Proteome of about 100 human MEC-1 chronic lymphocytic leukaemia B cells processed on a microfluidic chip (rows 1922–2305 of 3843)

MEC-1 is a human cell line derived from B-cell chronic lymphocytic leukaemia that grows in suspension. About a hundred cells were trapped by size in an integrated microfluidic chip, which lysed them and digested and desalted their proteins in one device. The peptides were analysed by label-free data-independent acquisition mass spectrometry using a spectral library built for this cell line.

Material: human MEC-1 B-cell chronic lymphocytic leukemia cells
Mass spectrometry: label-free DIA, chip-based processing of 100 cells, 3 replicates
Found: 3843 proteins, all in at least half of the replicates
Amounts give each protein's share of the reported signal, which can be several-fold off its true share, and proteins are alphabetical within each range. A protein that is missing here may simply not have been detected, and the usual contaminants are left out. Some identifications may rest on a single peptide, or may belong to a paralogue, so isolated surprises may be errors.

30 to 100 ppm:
Alanine--tRNA ligase, mitochondrial (AARS2)
ATP-binding cassette sub-family D member 3 (ABCD3)
ABI gene family member 3 (ABI3)
Short/branched chain specific acyl-CoA dehydrogenase, mitochondrial (ACADSB)
Fatty acid CoA ligase Acsl3 (ACSL3)
Long-chain-fatty-acid--CoA ligase 4 (ACSL4)
Long-chain-fatty-acid--CoA ligase 5 (ACSL5)
Alpha-1,3/1,6-mannosyltransferase ALG2 (ALG2)
Ankyrin-3 (ANK3)
Annexin A4 (ANXA4)
AP-2 complex subunit beta (AP2B1)
AP-3 complex subunit delta-1 (AP3D1)
Amyloid beta A4 precursor protein-binding family B member 1-interacting protein (APBB1IP)
ADP-ribosylation factor 5 (ARF5)
Arfaptin-1 (ARFIP1)
Arginine and glutamate-rich protein 1 (ARGLU1)
Rho GTPase-activating protein 45 (ARHGAP45)
AT-rich interactive domain-containing protein 3B (ARID3B)
PRA1 family protein 3 (ARL6IP5)
ADP-ribosylation factor-like protein 8A (ARL8A)
Set1/Ash2 histone methyltransferase complex subunit ASH2 (ASH2L)
Aurora kinase A (AURKA)
Beta-1,4-galactosyltransferase 1 (B4GALT1)
Bromodomain adjacent to zinc finger domain protein 2A (BAZ2A)
B-cell receptor-associated protein 31 (BCAP31)
Pre-mRNA-splicing factor SPF27 (BCAS2)
Cholinesterase (BCHE)
B-cell lymphoma/leukemia 10 (BCL10)
Bcl-2-associated transcription factor 1 (BCLAF1)
Vesicle transport protein SEC20 (BNIP1)
Bromodomain-containing protein 2 (BRD2)
Bromodomain-containing protein 4 (BRD4)
18S rRNA (guanine-N(7))-methyltransferase (BUD23)
UPF0696 protein C11orf68 (C11orf68)
Nuclear nucleic acid-binding protein C1D (C1D)
Coiled-coil domain-containing protein 134 (CCDC134)
Coiled-coil domain-containing protein 137 (CCDC137)
Cerebral cavernous malformations 2 protein (CCM2)
CD2-associated protein (CD2AP)
Cell division cycle protein 20 homolog (CDC20)
Borealin (CDCA8)
CUGBP Elav-like family member 2 (CELF2)
CGG triplet repeat-binding protein 1 (CGGBP1)
Chromatin assembly factor 1 subunit A (CHAF1A)
Chromosome alignment-maintaining phosphoprotein 1 (CHAMP1)
Charged multivesicular body protein 1a (CHMP1A)
Charged multivesicular body protein 6 (CHMP6)
CDGSH iron-sulfur domain-containing protein 2 (CISD2)
Cyclin-dependent kinases regulatory subunit 2 (CKS2)
Clathrin interactor 1 (CLINT1)
COX assembly mitochondrial protein 2 homolog (CMC2)
CCR4-NOT transcription complex subunit 10 (CNOT10)
CCR4-NOT transcription complex subunit 3 (CNOT3)
Catechol O-methyltransferase (COMT)
Coatomer subunit gamma-2 (COPG2)
COP9 signalosome complex subunit 3 (COPS3)
COP9 signalosome complex subunit 5 (COPS5)
COP9 signalosome complex subunit 7a (COPS7A)
Coronin-1C (CORO1C)
Cytochrome c oxidase copper chaperone (COX17)
Carboxypeptidase D (CPD)
Copine-3 (CPNE3)
Serine/threonine-protein phosphatase CPPED1 (CPPED1)
Carnitine O-palmitoyltransferase 1, liver isoform (CPT1A)
Complement receptor type 2 (CR2)
Casein kinase I isoform delta (CSNK1D)
Cleavage stimulation factor subunit 3 (CSTF3)
Protein CUSTOS (CUSTOS)
Copper homeostasis protein cutC homolog (CUTC)
Uncharacterized protein CXorf38 (CXorf38)
Cytochrome P450 1B1 (CYP1B1)
Cysteine-rich and transmembrane domain-containing protein 1 (CYSTM1)
m7GpppX diphosphatase (DCPS)
Protein DDI1 homolog 2 (DDI2)
DDRGK domain-containing protein 1 (DDRGK1)
Probable ATP-dependent RNA helicase DDX28 (DDX28)
Probable ATP-dependent RNA helicase DDX41 (DDX41)
Probable ATP-dependent RNA helicase DDX52 (DDX52)
Decreased expression in renal and prostate cancer protein (DERPC)
7-dehydrocholesterol reductase (DHCR7)
Dihydroorotate dehydrogenase (quinone), mitochondrial (DHODH)
Pre-mRNA-splicing factor ATP-dependent RNA helicase DHX16 (DHX16)
Disks large-associated protein 5 (DLGAP5)
DnaJ homolog subfamily C member 17 (DNAJC17)
Mitochondrial import inner membrane translocase subunit TIM14 (DNAJC19)
Deoxynucleotidyltransferase terminal-interacting protein 2 (DNTTIP2)
Dedicator of cytokinesis protein 8 (DOCK8)
Zinc finger protein ubi-d4 (DPF2)
Dipeptidyl peptidase 9 (DPP9)
Proteasome adapter and scaffold protein ECM29 (ECPAS)
Enhancer of mRNA-decapping protein 3 (EDC3)
Eukaryotic translation initiation factor 3 subunit M (EIF3M)
Eukaryotic translation initiation factor 4E (EIF4E)
Zinc phosphodiesterase ELAC protein 2 (ELAC2)
ER membrane protein complex subunit 2 (EMC2)
ER membrane protein complex subunit 6 (EMC6)
Endonuclease G, mitochondrial (ENDOG)
Epidermal growth factor receptor substrate 15 (EPS15)
Epidermal growth factor receptor substrate 15-like 1 (EPS15L1)
General transcription and DNA repair factor IIH helicase/translocase subunit XPB (ERCC3)
Endoplasmic reticulum-Golgi intermediate compartment protein 1 (ERGIC1)
Persulfide dioxygenase ETHE1, mitochondrial (ETHE1)
Exosome complex component RRP41 (EXOSC4)
Constitutive coactivator of PPAR-gamma-like protein 1 (FAM120A)
Protein FAM98B (FAM98B)
Squalene synthase (FDFT1)
Forkhead box protein K2 (FOXK2)
Tissue alpha-L-fucosidase (FUCA1)
1,4-alpha-glucan-branching enzyme (GBE1)
Glutamine--fructose-6-phosphate aminotransferase [isomerizing] 1 (GFPT1)
Golgi apparatus protein 1 (GLG1)
Glutamate dehydrogenase 1, mitochondrial (GLUD1)
GEM-interacting protein (GMIP)
Guanine nucleotide-binding protein-like 1 (GNL1)
GPI-anchor transamidase component GPAA1 (GPAA1)
Glycerophosphocholine phosphodiesterase GPCPD1 (GPCPD1)
G-patch domain and KOW motifs-containing protein (GPKOW)
Phospholipid hydroperoxide glutathione peroxidase GPX4 (GPX4)
General transcription factor IIF subunit 2 (GTF2F2)
General transcription factor 3C polypeptide 3 (GTF3C3)
General transcription factor 3C polypeptide 5 (GTF3C5)
3-hydroxyisobutyryl-CoA hydrolase, mitochondrial (HIBCH)
HLA class II histocompatibility antigen, DQ alpha 1 chain (HLA-DQA1)
Porphobilinogen deaminase (HMBS)
Non-histone chromosomal protein HMG-14 (HMGN1)
Non-histone chromosomal protein HMG-17 (HMGN2)
High mobility group nucleosome-binding domain-containing protein 5 (HMGN5)
Heme oxygenase 1 (HMOX1)
Isocitrate dehydrogenase [NADP] cytoplasmic (IDH1)
Isopentenyl-diphosphate Delta-isomerase 1 (IDI1)
Gamma-interferon-inducible lysosomal thiol reductase (IFI30)
Immunoglobulin heavy constant delta (IGHD)
DNA-binding protein Ikaros (IKZF1)
Zinc finger protein Aiolos (IKZF3)
Cytokine receptor common subunit gamma (IL2RG)
Inositol 1,4,5-triphosphate receptor associated 2 (IRAG2)
Interferon regulatory factor 2-binding protein 2 (IRF2BP2)
Interferon regulatory factor 8 (IRF8)
Isochorismatase domain-containing protein 1 (ISOC1)
IST1 homolog (IST1)
Inositol-tetrakisphosphate 1-kinase (ITPK1)
Tyrosine-protein kinase JAK3 (JAK3)
Voltage-gated potassium channel subunit beta-2 (KCNAB2)
BTB/POZ domain-containing protein KCTD12 (KCTD12)
Alpha-ketoglutarate dehydrogenase component 4 (KGD4)
Kinesin-like protein KIF22 (KIF22)
Kinesin light chain 1 (KLC1)
Lysine-rich nucleolar protein 1 (KNOP1)
Kinectin (KTN1)
L-2-hydroxyglutarate dehydrogenase, mitochondrial (L2HGDH)
La-related protein 4B (LARP4B)
La-related protein 7 (LARP7)
Leukocyte receptor cluster member 8 (LENG8)
DNA ligase 1 (LIG1)
DNA ligase 3 (LIG3)
Large subunit GTPase 1 homolog (LSG1)
Protein LSM14 homolog A (LSM14A)
U6 snRNA-associated Sm-like protein LSm4 (LSM4)
Mucosa-associated lymphoid tissue lymphoma translocation protein 1 (MALT1)
Lysosomal alpha-mannosidase (MAN2B1)
Myocyte-specific enhancer factor 2D (MEF2D)
Methionine aminopeptidase 1 (METAP1)
DNA-3-methyladenine glycosylase (MPG)
3-mercaptopyruvate sulfurtransferase (MPST)
Double-strand break repair protein MRE11 (MRE11)
Large ribosomal subunit protein uL14m (MRPL14)
Large ribosomal subunit protein uL15m (MRPL15)
Large ribosomal subunit protein bL20m (MRPL20)
Large ribosomal subunit protein mL40 (MRPL40)
Small ribosomal subunit protein bS16m (MRPS16)
Large ribosomal subunit protein mL66 (MRPS18A)
Small ribosomal subunit protein mS40 (MRPS18B)
Small ribosomal subunit protein mS26 (MRPS26)
Small ribosomal subunit protein mS27 (MRPS27)
MutS protein homolog 5 (MSH5)
Mitochondrial fission process protein 1 (MTFP1)
Monofunctional C1-tetrahydrofolate synthase, mitochondrial (MTHFD1L)
Poly(A) RNA polymerase, mitochondrial (MTPAP)
Unconventional myosin-XVIIIa (MYO18A)
Unconventional myosin-Ie (MYO1E)
N-alpha-acetyltransferase 10 (NAA10)
N-alpha-acetyltransferase 25, NatB auxiliary subunit (NAA25)
Protein NDRG3 (NDRG3)
NADH dehydrogenase [ubiquinone] 1 alpha subcomplex subunit 11 (NDUFA11)
NADH dehydrogenase [ubiquinone] 1 alpha subcomplex subunit 6 (NDUFA6)
NADH dehydrogenase [ubiquinone] 1 alpha subcomplex subunit 9, mitochondrial (NDUFA9)
NADH dehydrogenase [ubiquinone] 1 beta subcomplex subunit 5, mitochondrial (NDUFB5)
Negative elongation factor A (NELFA)
Negative elongation factor B (NELFB)
Ribosome quality control complex subunit NEMF (NEMF)
Neuroguidin (NGDN)
Notchless protein homolog 1 (NLE1)
N-myc-interactor (NMI)
Ribosyldihydronicotinamide dehydrogenase [quinone] (NQO2)
Vesicle-fusing ATPase (NSF)
Non-structural maintenance of chromosomes element 4 homolog A (NSMCE4A)
NudC domain-containing protein 3 (NUDCD3)
Nuclear pore complex protein Nup214 (NUP214)
Nucleoporin Nup43 (NUP43)
Nucleoporin p54 (NUP54)
Protein odr-4 homolog (ODR4)
Protein O-GlcNAcase (OGA)
Opioid growth factor receptor (OGFR)
Oxysterol-binding protein-related protein 8 (OSBPL8)
Prolyl 4-hydroxylase subunit alpha-1 (P4HA1)
RNA polymerase II-associated factor 1 homolog (PAF1)
Platelet-activating factor acetylhydrolase IB subunit beta (PAFAH1B1)
Serine/threonine-protein kinase PAK 1 (PAK1)
Poly(A) polymerase alpha (PAPOLA)
Choline-phosphate cytidylyltransferase A (PCYT1A)
Programmed cell death protein 4 (PDCD4)
Pyruvate dehydrogenase phosphatase regulatory subunit, mitochondrial (PDPR)
Sister chromatid cohesion protein PDS5 homolog B (PDS5B)
Pyridoxal-dependent decarboxylase domain-containing protein 1 (PDXDC1)
Chronophin (PDXP)
Prefoldin subunit 6 (PFDN6)
Phosphorylated adapter RNA export protein (PHAX)
Phosphoinositide 3-kinase adapter protein 1 (PIK3AP1)
Phosphatidylinositol 4,5-bisphosphate 3-kinase catalytic subunit delta isoform (PIK3CD)
Phosphatidylinositol 3-kinase regulatory subunit alpha (PIK3R1)
Peptidyl-prolyl cis-trans isomerase NIMA-interacting 4 (PIN4)
PITH domain-containing protein 1 (PITHD1)
Pogo transposable element with ZNF domain (POGZ)
DNA polymerase delta subunit 3 (POLD3)
DNA polymerase epsilon subunit 4 (POLE4)
DNA-directed RNA polymerase I subunit RPA49 (POLR1E)
DNA-directed RNA polymerase II subunit RPB3 (POLR2C)
DNA-directed RNA polymerase III subunit RPC1 (POLR3A)
Nuclear inhibitor of protein phosphatase 1 (PPP1R8)
Serine/threonine-protein phosphatase 6 regulatory subunit 3 (PPP6R3)
Phosphoserine phosphatase (PSPH)
Tyrosine-protein phosphatase non-receptor type 11 (PTPN11)
Tyrosine-protein phosphatase non-receptor type 23 (PTPN23)
Peptidyl-tRNA hydrolase 2, mitochondrial (PTRH2)
Transcriptional activator protein Pur-alpha (PURA)
Pseudouridylate synthase 7 homolog (PUS7)
Peroxisomal membrane protein 2 (PXMP2)
Apoptosis-associated speck-like protein containing a CARD (PYCARD)
Pyrroline-5-carboxylate reductase 2 (PYCR2)
Dihydropteridine reductase (QDPR)
Queuosine 5'-phosphate N-glycosylase/hydrolase (QNG1)
Queuine tRNA-ribosyltransferase catalytic subunit 1 (QTRT1)
Ras-related protein Rab-10 (RAB10)
Rab11 family-interacting protein 1 (RAB11FIP1)
Ras-related protein Rab-27A (RAB27A)
Rab3 GTPase-activating protein non-catalytic subunit (RAB3GAP2)
Geranylgeranyl transferase type-2 subunit beta (RABGGTB)
Ribosomal biogenesis factor (RBIS)
RNA-binding protein 15 (RBM15)
Pre-mRNA-splicing factor RBM22 (RBM22)
RNA-binding protein 5 (RBM5)
Protein RER1 (RER1)
Regulator of G-protein signaling 14 (RGS14)
Regulator of G-protein signaling 19 (RGS19)
Transforming protein RhoA (RHOA)
Ribosomal oxygenase 1 (RIOX1)
E3 ubiquitin-protein ligase RNF181 (RNF181)
E3 ubiquitin-protein ligase BRE1A (RNF20)
RNA-binding protein RO60 (RO60)
Large ribosomal subunit protein eL39 (RPL39/RPL39P5)
Large ribosomal subunit protein P1 (RPLP1)
Ribonuclease P protein subunit p30 (RPP30)
Regulation of nuclear pre-mRNA domain-containing protein 1B (RPRD1B)
Active regulator of SIRT1 (RPS19BP1)
Ribosomal protein S6 kinase alpha-3 (RPS6KA3)
Ras suppressor protein 1 (RSU1)
RUN and FYVE domain-containing protein 1 (RUFY1)
SUMO-activating enzyme subunit 1 (SAE1)
SAP30-binding protein (SAP30BP)
Small COPII coat GTPase SAR1B (SAR1B)
SAM and SH3 domain-containing protein 3 (SASH3)
Protein scribble homolog (SCRIB)
Stromal cell-derived factor 2-like protein 1 (SDF2L1)
SEC23-interacting protein (SEC23IP)
Translocation protein SEC63 homolog (SEC63)
Protein sel-1 homolog 1 (SEL1L)
Semaphorin-7A (SEMA7A)
Sentrin-specific protease 3 (SENP3)
Septin-8 (SEPTIN8)
Splicing factor 1 (SF1)
SH3 domain-binding glutamic acid-rich-like protein 3 (SH3BGRL3)
SH3 domain-binding protein 1 (SH3BP1)
SH3 domain-containing kinase-binding protein 1 (SH3KBP1)
Serine/threonine-protein kinase SIK3 (SIK3)
Histone RNA hairpin-binding protein (SLBP)
Tricarboxylate transport protein, mitochondrial (SLC25A1)
Mitochondrial dicarboxylate carrier (SLC25A10)
Mitochondrial 2-oxoglutarate/malate carrier protein (SLC25A11)
Adenosine 3'-phospho 5'-phosphosulfate transporter 1 (SLC35B2)
Equilibrative nucleobase transporter 1 (SLC43A3)
STE20-like serine/threonine-protein kinase (SLK)
SAFB-like transcription modulator (SLTM)
Structural maintenance of chromosomes flexible hinge domain-containing protein 1 (SMCHD1)
Synaptosomal-associated protein 29 (SNAP29)
Sorting nexin-6 (SNX6)
Sorting nexin-8 (SNX8)
Sulfide:quinone oxidoreductase, mitochondrial (SQOR)
Sequestosome-1 (SQSTM1)
Steroid receptor RNA activator 1 (SRA1)
SRSF protein kinase 1 (SRPK1)
Signal recognition particle receptor subunit alpha (SRPRA)
Single-stranded DNA-binding protein 2 (SSBP2/SSBP4/SSBP3)
Signal transducer and activator of transcription 3 (STAT3)
Stromal interaction molecule 1 (STIM1)
E3 ubiquitin-protein ligase CHIP (STUB1)
Syntaxin-7 (STX7)
Polycomb protein SUZ12 (SUZ12)
Synapse-associated protein 1 (SYAP1)
Symplekin (SYMPK)
TATA-binding protein-associated factor 2N (TAF15)
Transcription initiation factor TFIID subunit 9 (TAF9/TAF9B)
Threonine--tRNA ligase, mitochondrial (TARS2)
Tubulin-folding cofactor B (TBCB)
Tubulin-specific chaperone C (TBCC)
Transducin beta-like protein 3 (TBL3)
Testis-expressed protein 10 (TEX10)
Testis-expressed protein 264 (TEX264)
Dimethyladenosine transferase 2, mitochondrial (TFB2M)
Protein THEM6 (THEM6)
THO complex subunit 2 (THOC2)
THO complex subunit 5 (THOC5)
Thiamine-triphosphatase (THTPA)
Mitochondrial import inner membrane translocase subunit Tim10 (TIMM10)
Mitochondrial import inner membrane translocase subunit TIM50 (TIMM50)
Transmembrane emp24 domain-containing protein 4 (TMED4)
Transmembrane protein 11, mitochondrial (TMEM11)
Transmembrane protein 126A (TMEM126A)
Transmembrane protein 214 (TMEM214)
Transmembrane protein 43 (TMEM43)
Tumor necrosis factor receptor superfamily member 8 (TNFRSF8)
TRAF2 and NCK-interacting protein kinase (TNIK)
TNFAIP3-interacting protein 1 (TNIP1)
Mitochondrial import receptor subunit TOM20 homolog (TOMM20)
DNA topoisomerase 2-beta (TOP2B)
Torsin-1A (TOR1A)
Torsin-1A-interacting protein 2 (TOR1AIP2)
Torsin-1B (TOR1B)
Translationally-controlled tumor protein (TPT1)
TNF receptor-associated factor 1 (TRAF1)
Trafficking protein particle complex subunit 5 (TRAPPC5)
Cdc42-interacting protein 4 (TRIP10)
E3 ubiquitin-protein ligase TRIP12 (TRIP12)
Pachytene checkpoint protein 2 homolog (TRIP13)
tRNA (guanine(27)-N(2))-dimethyltransferase (TRMT1L)
TSC22 domain family protein 4 (TSC22D4)
Pre-rRNA-processing protein TSR1 homolog (TSR1)
Tetratricopeptide repeat protein 4 (TTC4)
UDP-N-acetylhexosamine pyrophosphorylase (UAP1)
Ubiquitin-like modifier-activating enzyme 6 (UBA6)
Ubiquitin-conjugating enzyme E2 J1 (UBE2J1)
Ubiquitin-conjugating enzyme E2 R2 (UBE2R2)
Ubiquitin-like protein 4A (UBL4A)
Ubiquilin-1 (UBQLN1)
E3 ubiquitin-protein ligase UBR5 (UBR5)
UBX domain-containing protein 4 (UBXN4)
UBX domain-containing protein 7 (UBXN7)
E3 UFM1-protein ligase 1 (UFL1)
Cytochrome b-c1 complex subunit 9 (UQCR10)
Nucleolar pre-ribosomal-associated protein 1 (URB1)
Ubiquitin carboxyl-terminal hydrolase 36 (USP36)
Ubiquitin carboxyl-terminal hydrolase 47 (USP47)
U3 small nucleolar RNA-associated protein 6 homolog (UTP6)
Vesicle-associated membrane protein 7 (VAMP7)
Prefoldin subunit 3 (VBP1)
Intermembrane lipid transfer protein VPS13D (VPS13D)
Vacuolar protein sorting-associated protein 33B (VPS33B)
WD repeat- and FYVE domain-containing protein 4 (WDFY4)
Ribosome biogenesis protein WDR12 (WDR12)
WD repeat-containing protein 46 (WDR46)
tRNA (34-2'-O)-methyltransferase regulator WDR6 (WDR6)
WD repeat-containing protein 75 (WDR75)
WD repeat domain phosphoinositide-interacting protein 2 (WIPI2)
Pre-mRNA-splicing regulator WTAP (WTAP)
Exportin-1 (XPO1)
Exportin-7 (XPO7)
Tyrosine--tRNA ligase, mitochondrial (YARS2)
Synaptobrevin homolog YKT6 (YKT6)
YLP motif-containing protein 1 (YLPM1)
Threonylcarbamoyl-AMP synthase (YRDC)
YTH domain-containing family protein 2 (YTHDF2)
Zinc finger protein 281 (ZNF281)
E3 ubiquitin-protein ligase ZNF598 (ZNF598)
E3 ubiquitin-protein ligase ZNRF2 (ZNRF2)
Zinc finger Ran-binding domain-containing protein 2 (ZRANB2)